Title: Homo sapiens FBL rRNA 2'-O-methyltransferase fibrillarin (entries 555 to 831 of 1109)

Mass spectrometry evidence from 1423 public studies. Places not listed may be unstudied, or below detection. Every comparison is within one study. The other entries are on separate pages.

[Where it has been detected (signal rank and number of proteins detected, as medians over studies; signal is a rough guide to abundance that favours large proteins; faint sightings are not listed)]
• blastocyst [rank 970 of 5800 (1 study)]
• bone marrow mesenchymal stromal cells [rank 890 of 4800 (2 studies, 360 to 1400)]
• fibroblasts (Homo sapiens with Murine respirovirus) [rank 1100 of 7300 (1 study)]
• SQ20B cells [rank 730 of 3200 (1 study)]
• OKF6/TERT1 cells [rank 820 of 4100 (1 study)]
• HFFF2 cells [rank 1100 of 6700 (1 study)]
• granulosa cells [rank 820 of 4000 (4 studies, 300 to 1000)]
• stem cell-derived islets [rank 890 of 4700 (1 study)]
• iPSC-derived skeletal muscle cells [rank 440 of 1200 (1 study)]
• C-33 A cells [rank 480 of 1400 (1 study)]
• patient-derived glioblastoma cells [rank 840 of 4100 (1 study)]
• HEK293A cells [rank 860 of 4400 (1 study)]
• ovary [rank 790 of 3600 (2 studies, 620 to 960)]
• ABC-1 cells [rank 760 of 3300 (1 study)]
• cardiac fibroblasts [rank 750 of 3200 (2 studies, 730 to 760)]
• Caco-2 cells [rank 930 of 4900 (6 studies, 350 to 2500)]
• 786-O cells [rank 540 of 1600 (3 studies, 150 to 830)]
• WI-38 cells [rank 680 of 2500 (1 study)]
• aortic endothelial cells [rank 1100 of 6100 (2 studies, 450 to 1700)]
• meningioma [rank 450 of 1100 (1 study)]
• cancer-associated fibroblasts [rank 1100 of 6700 (2 studies, 790 to 1500)]
• DAOY cells [rank 1100 of 5900 (2 studies, 350 to 1800)]
• paraganglioma [rank 810 of 3500 (1 study)]
• intestinal epithelial cell monolayers [rank 1000 of 5500 (1 study)]
• skin fibroblasts [rank 890 of 4100 (9 studies, middle half 770 to 1000)]
• NCM460 cells [rank 510 of 1300 (1 study)]
• synovial membrane [rank 1200 of 7000 (1 study)]
• UPMM2 cells [rank 770 of 3000 (1 study)]
• KGN cells [rank 900 of 4100 (3 studies, 850 to 1000)]
• OECM-1 cells [rank 1200 of 6700 (1 study)]
• bone marrow-derived mesenchymal stromal cells [rank 360 of 650 (1 study)]
• thoracic aorta [rank 1200 of 6800 (1 study)]
• skin dermal-epidermal junction [rank 430 of 920 (1 study)]
• LM2 cells [rank 1200 of 7400 (1 study)]
• ascending colon [rank 680 of 2300 (1 study)]
• lung [rank 920 of 4000 (8 studies, middle half 760 to 1300)]
• dermal fibroblasts [rank 1100 of 5700 (9 studies, middle half 590 to 1600)]
• SCC61 cells [rank 830 of 3300 (1 study)]
• EBC-1 cells [rank 1000 of 5000 (2 studies, 290 to 1800)]
• HFF-1 cells (Homo sapiens with Monkeypox virus) [rank 800 of 3000 (1 study)]
• pancreatic tumor [rank 1000 of 5100 (4 studies, 660 to 1300)]
• neural stem cell spheroids [rank 750 of 2600 (1 study)]
• HCC38 cells [rank 460 of 960 (1 study)]
• naive pluripotent stem cells [rank 970 of 4300 (1 study)]
• bronchoalveolar lavage fluid [rank 1000 of 4600 (1 study)]
• SaOS-2 cells [rank 1100 of 5400 (2 studies, 320 to 1900)]
• gastric tumor tissue immune cells [rank 600 of 1600 (1 study)]
• QH cells [rank 880 of 3500 (1 study)]
• HFFF-TERT fibroblasts (Homo sapiens with Human betaherpesvirus 5) [rank 1200 of 7000 (2 studies, 1100 to 1400)]
• skull [rank 970 of 4200 (2 studies, 950 to 980)]
• skin [rank 840 of 3200 (12 studies, middle half 480 to 1100)]
• bone marrow mesenchymal progenitor cells [rank 880 of 3500 (1 study)]
• CHME3 cells [rank 920 of 3800 (1 study)]
• BT-20 cells [rank 1200 of 6000 (2 studies, 500 to 1800)]
• dental pulp stem cells [rank 1000 of 4400 (1 study)]
• dermal lymphatic endothelial cells [rank 1000 of 4600 (1 study)]
• MRC-5 cells [rank 1100 of 4700 (2 studies, 660 to 1400)]
• macrophages [rank 920 of 3600 (2 studies, 350 to 1500)]
• HLE-B3 cells [rank 1000 of 4600 (1 study)]
• Ishikawa cells [rank 1100 of 5400 (2 studies, 1000 to 1200)]
• H226 cells [rank 860 of 3100 (1 study)]
• monocytes [rank 830 of 2900 (4 studies, 570 to 1400)]
• breast lobules [rank 460 of 900 (1 study)]
• induced hepatocytes [rank 1200 of 5900 (1 study)]
• MRC-5 cells (Homo sapiens with Simian adenovirus Y25 with Severe acute respiratory syndrome coronavirus 2) [rank 1200 of 5900 (1 study)]
• HCT-15 cells [rank 1200 of 5900 (2 studies, 320 to 2100)]
• nasal epithelium ALI culture (Homo sapiens with Severe acute respiratory syndrome coronavirus 2) [rank 1000 of 4300 (1 study)]
• colorectal tumor [rank 1000 of 4000 (5 studies, 830 to 1600)]
• foreskin fibroblasts [rank 870 of 3000 (3 studies, 680 to 1600)]
• skeletal muscle myotubes [rank 930 of 3400 (2 studies, 760 to 1100)]
• bone marrow mesenchymal stem cells [rank 1200 of 5500 (2 studies, 760 to 1600)]
• myoblasts (Homo sapiens with Zika virus) [rank 920 of 3300 (1 study)]
• low-density neutrophils [rank 910 of 3200 (1 study)]
• osteosarcoma cells [rank 1400 of 7100 (1 study)]
• tonsil [rank 960 of 3600 (2 studies, 760 to 1200)]
• colon [rank 1100 of 4300 (8 studies, middle half 880 to 1200)]
• renal proximal tubular epithelial cells [rank 1400 of 7500 (1 study)]
• Hs 766T cells [rank 800 of 2400 (2 studies, 790 to 800)]
• liver [rank 1100 of 4700 (19 studies, middle half 890 to 1400)]
• cytotrophoblast progenitor cells [rank 880 of 2900 (1 study)]
• nasal epithelium ALI culture [rank 1100 of 4300 (1 study)]
• testis [rank 1000 of 3900 (2 studies, 760 to 1300)]
• pancreatic β-like cell spheroids [rank 800 of 2400 (1 study)]
• renal proximal tubular epithelial cells (Homo sapiens with BK polyomavirus) [rank 1400 of 7500 (1 study)]
• vertebra [rank 1200 of 5700 (1 study)]
• THP-1 macrophages (Homo sapiens with Vaccinia virus) [rank 1400 of 7200 (1 study)]
• SU-DIPGXIII cells [rank 850 of 2600 (1 study)]
• gingiva [rank 630 of 1400 (1 study)]
• melanoma tumor [rank 870 of 2700 (1 study)]
• iPSC-derived astrocytes (Homo sapiens with JC polyomavirus) [rank 1500 of 7600 (1 study)]
• iPSC-derived macrophages [rank 1100 of 4500 (4 studies, 950 to 1600)]
• BT-474 cells [rank 1300 of 5800 (4 studies, 520 to 1400)]
• pancreatic ductal adenocarcinoma cells [rank 650 of 1400 (1 study)]
• kidney [rank 1000 of 3600 (6 studies, 680 to 1600)]
• skin-derived mast cells [rank 1100 of 4100 (1 study)]
• blood neutrophils [rank 1100 of 3800 (9 studies, middle half 720 to 1100)]
• iPSC-derived retinal pigment epithelium [rank 1500 of 7600 (1 study)]
• monocyte-derived macrophages [rank 1200 of 5000 (8 studies, middle half 1100 to 1300)]
• giant cell tumor of bone cells [rank 1500 of 7000 (1 study)]
• distal colon [rank 690 of 1600 (1 study)]
• MOLT-4 cells [rank 1300 of 5600 (2 studies, 380 to 2200)]
• jejunal enteroids [rank 1500 of 6700 (1 study)]
• jejunal enterocytes [rank 1400 of 6200 (1 study)]
• proximal colon [rank 710 of 1600 (1 study)]
• liver spheroids [rank 1100 of 3700 (2 studies, 650 to 1500)]
• ileum [rank 1100 of 3500 (1 study)]
• midbrain organoids [rank 1200 of 4400 (2 studies, 970 to 1400)]
• SK-BR-3 cells [rank 1400 of 5600 (3 studies, 600 to 1600)]
• anterior lens capsule [rank 1300 of 5500 (1 study)]
• myoblasts [rank 950 of 2700 (2 studies, 850 to 1000)]
• Huh-7 Lunet cells [rank 950 of 2700 (1 study)]
• HEK293T cells (Homo sapiens with Human immunodeficiency virus 1) [rank 550 of 890 (1 study)]
• liver microtissues [rank 670 of 1300 (1 study)]
• colon goblet cells [rank 1500 of 6800 (1 study)]
• CFPAC-1 cells [rank 870 of 2200 (2 studies, 800 to 950)]
• monocyte-derived dendritic cells [rank 860 of 2100 (1 study)]
• HaCaT cells (Homo sapiens with Human alphaherpesvirus 1) [rank 1400 of 5800 (1 study)]
• middle temporal gyrus [rank 1100 of 3200 (1 study)]
• alveolar type 2 epithelial cells [rank 960 of 2600 (1 study)]
• HFE cells [rank 780 of 1700 (1 study)]
• placenta barrier model [rank 1600 of 7000 (1 study)]
• mesangial cells [rank 1600 of 6800 (1 study)]
• primary hepatocytes [rank 1400 of 5400 (2 studies, 860 to 1900)]
• differentiated SH-SY5Y cells [rank 700 of 1300 (1 study)]
• SK-N-BE(2) cells [rank 1600 of 6600 (2 studies, 290 to 2900)]
• lymphoblastoid cells [rank 1200 of 3600 (2 studies, 870 to 1500)]
• OMM2.5 cells [rank 1100 of 3400 (1 study)]
• GSC456 glioblastoma stem cells [rank 1600 of 7000 (1 study)]
• BeWo b30 cells [rank 1200 of 4000 (1 study)]
• olfactory bulb [rank 1100 of 3300 (1 study)]
• colon mucosa [rank 1200 of 3700 (4 studies, 1200 to 1500)]
• skin mast cells [rank 1100 of 2900 (1 study)]
• cortical neurons [rank 930 of 2200 (1 study)]
• MDA-MB-231-LM2 cells [rank 1500 of 5600 (1 study)]
• myotubes [rank 1000 of 2500 (3 studies, 890 to 1100)]
• sensorimotor cortex [rank 1200 of 3200 (1 study)]
• gastric tumor tissue [rank 790 of 1500 (1 study)]
• epithelial cells [rank 1100 of 2900 (1 study)]
• hepatocyte spheroids [rank 1200 of 3200 (3 studies, 400 to 1300)]
• terminal ileum [rank 800 of 1500 (1 study)]
• type 1 skeletal muscle fibers [rank 890 of 1900 (1 study)]
• sonicate fluid [rank 1100 of 2700 (1 study)]
• adipocytes [rank 1300 of 3700 (2 studies, 650 to 1900)]
• stem cell-derived cardiomyocyte aggregates [rank 1300 of 4000 (1 study)]
• HGEK-16 gingival keratinocytes [rank 1200 of 3100 (1 study)]
• menstrual blood-derived mesenchymal stem cells [rank 750 of 1300 (1 study)]
• pancreatic cancer cell lines [rank 1200 of 3500 (1 study)]
• HGEK-16 gingival keratinocytes (Homo sapiens with Aggregatibacter actinomycetemcomitans) [rank 1200 of 3300 (1 study)]
• carotid atherosclerotic plaque [rank 1400 of 4400 (1 study)]
• HGEK-16 gingival keratinocytes (Homo sapiens with Aggregatibacter aphrophilus) [rank 1200 of 3300 (1 study)]
• intestine [rank 1100 of 2600 (1 study)]
• trophoblast stem cells [rank 1500 of 5200 (2 studies, 480 to 2600)]
• subcutaneous adipose tissue [rank 1300 of 3900 (3 studies, 1300 to 1900)]
• esophageal epithelium [rank 1100 of 2500 (1 study)]
• frontal lobe [rank 1200 of 3000 (1 study)]
• cartilage chondrocytes [rank 1200 of 3100 (1 study)]
• HCA2 fibroblasts [rank 970 of 2000 (1 study)]
• bile duct [rank 1500 of 4600 (1 study)]
• Purkinje cells [rank 1300 of 3400 (1 study)]
• intestinal organoid monolayers (Homo sapiens with microbial community) [rank 1800 of 6300 (1 study)]
• HGEK-16 gingival keratinocytes (Homo sapiens with Aggregatibacter aphrophilus with Aggregatibacter actinomycetemcomitans) [rank 1300 of 3300 (1 study)]
• SiHa cells [rank 850 of 1400 (1 study)]
• H4 neuroglioma cells [rank 1300 of 3500 (1 study)]
• NCI-H292 cells [rank 1000 of 2000 (1 study)]
• hepatocytes [rank 1400 of 3500 (7 studies, 560 to 1800)]
• brown adipocytes [rank 1300 of 3100 (1 study)]
• lymph node [rank 1000 of 2000 (1 study)]
• iPSC-derived cortical neurons [rank 1700 of 5500 (2 studies, 880 to 2600)]
• MKN45 cells [rank 1200 of 2400 (1 study)]
• iPSC-derived dopaminergic neurons [rank 2200 of 8800 (1 study)]
• adipose tissue mast cells [rank 1300 of 3000 (1 study)]
• Huh7 cells (Homo sapiens with Dengue virus) [rank 1000 of 1800 (1 study)]
• kidney tubulointerstitium [rank 1900 of 6800 (1 study)]
• jejunal mucosa [rank 1900 of 6400 (1 study)]
• synovial fibroblasts [rank 1800 of 6000 (1 study)]
• Huh7 cells (Homo sapiens with Zika virus) [rank 1000 of 1800 (1 study)]
• high-grade glioma [rank 1400 of 3500 (2 studies, 1200 to 1600)]
• visceral adipose tissue [rank 1200 of 2400 (2 studies, 1100 to 1200)]
• gingival fibroblasts (Homo sapiens with Human alphaherpesvirus 1) [rank 1700 of 5200 (1 study)]
• adrenal medulla [rank 1200 of 2400 (1 study)]
• Huh7 cells (Homo sapiens with Poliovirus) [rank 1000 of 1800 (1 study)]
• thyroid [rank 1000 of 1900 (1 study)]
• MCF7-TR cells [rank 870 of 1300 (1 study)]
• skeletal muscle [rank 1400 of 3100 (8 studies, middle half 1200 to 1800)]
• heart [rank 1500 of 3500 (2 studies, 1200 to 1700)]
• Tig120 fibroblasts [rank 1500 of 3500 (1 study)]
• kidney cortex [rank 1400 of 3100 (3 studies, 320 to 1600)]
• circulating osteoprogenitor cells [rank 1400 of 2900 (1 study)]
• urinary bladder [rank 1000 of 1600 (1 study)]
• NUGC-4 cells [rank 1300 of 2300 (1 study)]
• hepatic progenitor cells [rank 1500 of 3400 (1 study)]
• cerebellum [rank 1600 of 3800 (3 studies, 1300 to 1700)]
• MDA-MB-415 cells [rank 1700 of 4000 (1 study)]
• HFE145 cells [rank 1300 of 2400 (1 study)]
• pancreatic tumor stroma [rank 1200 of 1900 (1 study)]
• prefrontal cortex [rank 2500 of 8500 (1 study)]
• neutrophils [rank 1500 of 3100 (4 studies, 1000 to 1800)]
• MDA-MB-436 cells [rank 1100 of 1600 (1 study)]
• osteoblasts [rank 2300 of 7100 (1 study)]
• right atrial appendage [rank 1700 of 3900 (1 study)]
• air-liquid interface bronchial epithelial cultures (Homo sapiens with Rhinovirus C) [rank 1200 of 1900 (1 study)]
• pancreatic stroma [rank 1300 of 2000 (1 study)]
• brain [rank 2000 of 4900 (4 studies, 1500 to 2500)]
• interventricular septum [rank 2200 of 5400 (1 study)]
• HCC1937 cells [rank 1900 of 4100 (1 study)]
• iPSC-derived midbrain dopaminergic neurons [rank 2500 of 6800 (2 studies, 1600 to 3400)]
• OE19 cells [rank 1700 of 3200 (1 study)]
• CA1 region of hippocampus [rank 2200 of 5300 (1 study)]
• entorhinal cortex [rank 2200 of 4800 (1 study)]
• femoral artery [rank 1900 of 3600 (1 study)]
• 3D bone model [rank 1800 of 3300 (1 study)]
• perirhinal cortex [rank 2200 of 4900 (1 study)]
• tear fluid [rank 1800 of 3200 (2 studies, 1700 to 2000)]
• meninges [rank 1800 of 3100 (1 study)]
• myocardium [rank 2600 of 6000 (1 study)]
• coronary artery smooth muscle cells [rank 2100 of 3600 (2 studies, 1900 to 2200)]
• muscle-tendon tissue [rank 1900 of 3000 (1 study)]
• pleura [rank 2600 of 5500 (1 study)]
• differentiated neural progenitor cells [rank 2800 of 5900 (1 study)]
• parietal cortex [rank 2200 of 3700 (1 study)]
• hippocampus [rank 2500 of 4700 (2 studies, 2400 to 2600)]
• blood [rank 2100 of 3400 (1 study)]
• mature monocyte-derived dendritic cells (Homo sapiens with human herpesvirus 1) [rank 2200 of 3800 (1 study)]
• occipital cortex [rank 2300 of 3800 (1 study)]
• brainstem [rank 2300 of 4000 (1 study)]
• mature monocyte-derived dendritic cells [rank 2300 of 3800 (1 study)]
• cerebral cortex [rank 2300 of 3700 (3 studies, 540 to 3400)]
• mature monocyte-derived dendritic cells (Homo sapiens with human herpesvirus 2) [rank 2300 of 3800 (1 study)]
• LX-2 cells [rank 3200 of 7300 (2 studies, 1900 to 4600)]
• monocyte-derived mature dendritic cells (Homo sapiens with Human alphaherpesvirus 1) [rank 2400 of 3900 (1 study)]
• left ventricle [rank 2800 of 5600 (4 studies, 2600 to 3600)]
• monocyte-derived mature dendritic cells (Homo sapiens with Human alphaherpesvirus 2) [rank 2400 of 3900 (1 study)]
• monocyte-derived mature dendritic cells [rank 2500 of 3900 (1 study)]
• right atrium [rank 2900 of 5200 (2 studies, 2700 to 3200)]
• soleus muscle [rank 2800 of 4700 (2 studies, 1700 to 4000)]
• heart left ventricle [rank 3400 of 6800 (2 studies, 3300 to 3500)]
• frontal cortex [rank 2500 of 3700 (1 study)]
• left atrium [rank 3000 of 5300 (1 study)]
• substantia nigra [rank 3200 of 5200 (1 study)]
• white matter [rank 3300 of 5200 (2 studies, 2300 to 4200)]
• temporal cortex [rank 3200 of 4800 (2 studies, 2900 to 3500)]
• sperm [rank 3800 of 6300 (2 studies, 1700 to 5900)]
• germinal vesicle oocytes [rank 3800 of 6000 (1 study)]

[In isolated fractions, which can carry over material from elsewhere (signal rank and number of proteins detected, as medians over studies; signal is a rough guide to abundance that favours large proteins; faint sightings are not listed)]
• HCT116 cells, nucleoli [rank 11 of 970 (1 study)]
• foreskin fibroblasts, nucleus [rank 50 of 4500 (1 study)]
• HEK293 cells, exported nanoparticle-condensate complexes [rank 42 of 2500 (1 study)]
• RPE1 cells, chromatin [rank 57 of 4600 (1 study)]
• HEK293 cells, Sarkosyl-soluble fraction [rank 53 of 3300 (1 study)]
• H1299 cells, nuclear inclusions [rank 66 of 3300 (1 study)]
• HEK293 cells, chromatin [rank 80 of 4500 (1 study)]
• HEK293F cells, nucleus [rank 100 of 5100 (1 study)]
• engineered vascular tissue, ECM-enriched extract (guanidine) [rank 140 of 7800 (1 study)]
• KBM-7 cells, chromatin [rank 88 of 3200 (1 study)]
• iPSC-derived cardiac fibroblast matrix, decellularized extracellular matrix [rank 120 of 5700 (1 study)]
• ARH-77 cells, cell surface [rank 84 of 2500 (1 study)]
• REH cells, nucleus [rank 63 of 1400 (1 study)]
• AMO-1 cells, cell surface [rank 88 of 2600 (3 studies, 80 to 120)]
• RS4;11 cells, cell surface [rank 93 of 2600 (1 study)]
• NCI-H358 cells in decellularized lung scaffold, extracellular matrix extract (Homo sapiens with Rattus norvegicus) [rank 100 of 3000 (1 study)]
• HEK293T cells, SDS-insoluble fraction [rank 35 of 280 (1 study)]
• HAP1 cells, nucleus [rank 100 of 2400 (1 study)]
• HEK293T cells, microsomes [rank 170 of 6400 (1 study)]
• SU-DHL-5 cells, chromatin [rank 130 of 3400 (1 study)]
• naive pluripotent stem cells, chromatin [rank 170 of 5600 (1 study)]
• NCI-H358 tumoroids, extracellular matrix extract [rank 120 of 2500 (1 study)]
• HCT116 cells, nucleus [rank 140 of 3100 (4 studies, 52 to 190)]
• coronary artery endothelial cells, nucleus [rank 84 of 1200 (1 study)]
• kidney organoids, extracellular matrix [rank 150 of 3500 (1 study)]
• L363 cells, cell surface [rank 140 of 3000 (1 study)]
• RPMI 8226 cells, cell surface [rank 140 of 2900 (2 studies, 120 to 150)]
• BEL-1 cells, cell surface [rank 120 of 2300 (1 study)]
• PNT2 cells, membranes [rank 140 of 3000 (1 study)]
• Jurkat cells, nucleus [rank 120 of 1900 (1 study)]
• U2OS cells, chromatin [rank 160 of 3600 (2 studies, 40 to 280)]
• HEK293 cells, nucleus [rank 95 of 1200 (1 study)]
• MDA-MB-231 cells, nucleus [rank 190 of 4600 (1 study)]
• EBV B lymphoblastoid cells, cell surface [rank 150 of 2700 (1 study)]